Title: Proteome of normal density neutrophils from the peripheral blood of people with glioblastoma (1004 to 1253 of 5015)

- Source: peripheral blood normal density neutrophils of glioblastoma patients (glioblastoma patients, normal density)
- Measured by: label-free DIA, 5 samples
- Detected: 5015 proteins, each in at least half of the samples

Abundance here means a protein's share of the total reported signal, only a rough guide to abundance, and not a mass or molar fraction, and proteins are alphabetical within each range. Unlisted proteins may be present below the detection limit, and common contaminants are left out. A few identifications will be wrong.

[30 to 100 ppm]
- AARS1
- ACAA1
- ACADM
- ACAT1
- ACP1
- ACSL4
- ADAR
- ADD1
- ADGRE5
- ADSL
- AGFG1
- AIFM1
- ALAD
- ALDH16A1
- ALYREF
- ANKRD44
- ANO10
- ARFGEF1
- ARMT1
- ATG3
- ATL3
- ATM
- ATP11A
- ATP5MF
- ATP6V1G1
- BAX
- BICD2
- BSG
- C11orf54
- CAMK2G
- CAMKK2
- CASP8
- CBR1
- CCAR2
- CCDC22
- CCDC93
- CD47
- CD53
- CD59
- CD93
- CHD4
- CHKB
- CLINT1
- CLIP1
- CLTB
- CNPY3
- COMT
- COPS2
- CRKL
- CRLF3
- CTBS
- CTSH
- CXCR2
- CYTH1
- DENND3
- DIAPH2
- DNAJA2
- DNAJC3
- DNAJC9
- DNM1L
- DOP1B
- DPP7
- DYNC1LI1
- ECPAS
- EIF3D
- EIF3E
- EIF3L
- EML4
- ENGASE
- ETF1
- ETFA
- FASN
- FDPS
- FH
- FKBP15
- FKBP3
- FTH1
- GCLM
- GFUS
- GGCT
- GIT2
- GLYR1
- GNA13
- GNAQ
- GPD1L
- GPX1
- GSTM1
- HAGH
- HERC4
- HINT1
- HNRNPAB
- HOOK3
- HTATIP2
- HTT
- IARS2
- IDE
- IMMT
- ITPRIP
- KARS1
- LCK
- LMAN1
- LRG1
- MAGOH/MAGOHB
- MAP1S
- MAP2K2
- MAPKAPK2
- MAPRE1
- MAT2B
- MBOAT7
- MEMO1
- MGST1
- MLKL
- MOB1B/MOB1A
- MOSPD2
- MSRA
- MTAP
- MYCBP2
- MYO5A
- NELFA
- NIPSNAP3A
- NOP58
- NPLOC4
- NUP205
- OSBPL8
- PAK1
- PDLIM7
- PECAM1
- PFAS
- PFKFB4
- PGLS
- PGP
- PHB1
- PHKA2
- PICALM
- PIK3R1
- PITPNB
- PLAA
- PLAUR
- POLR2B
- POTEI
- PPA1
- PPP2R2A
- PPP6C
- PPP6R1
- PRDX2
- PRKACB
- PRKAR2A
- PRPF19
- PRPF40A
- PSAP
- PSMB9
- PSMC4
- PSMD11
- PSMD13
- PSMD5
- PSMD7
- PSTPIP2
- PTPN11
- PTPRE
- RAB24
- RAB5C
- RAB8A
- RAD21
- RAD23B
- RAD50
- RASGRP4
- RBBP7
- RBM14
- RCC1
- REEP5
- RGS14
- RO60
- RPA1
- RPL12
- RPL13A
- RPL26
- RPL5
- RPS14
- RPS19
- RPS7
- RPSA
- RRAGA
- RRAGC
- RTN4
- SAR1B
- SARNP
- SDCBP
- SDHA
- SEC13
- SEC63
- SEPTIN5
- SEPTIN6
- SF3A1
- SH3GL1
- SKP1
- SLC16A3
- SMARCC2
- SNRNP70
- SNRPA1
- SNRPB/SNRPN
- SNRPGP15/SNRPG
- SPCS2
- SRI
- SRSF7
- STBD1
- STIM1
- STRAP
- STRN
- STT3A
- STXBP5
- SUGT1
- SUPT16H
- SWAP70
- SYNE3
- SYNGR2
- TAOK3
- TAP1
- TCERG1
- THRAP3
- THYN1
- TLR2
- TMED9
- TMEM33
- TMEM63A
- TMX1
- TNFAIP8
- TNPO3
- TOLLIP
- TPT1
- TSNAX
- TST
- TYMP
- UBA7
- UBE2D3
- UCHL5
- UFD1
- UFL1
- UPF1
- USP15
- UTRN
- VDAC1
- VDAC2
- VPS11
- VPS13C
- VPS18
- VPS26B
- VPS35L
- WASHC4
- WDFY4
- XPOT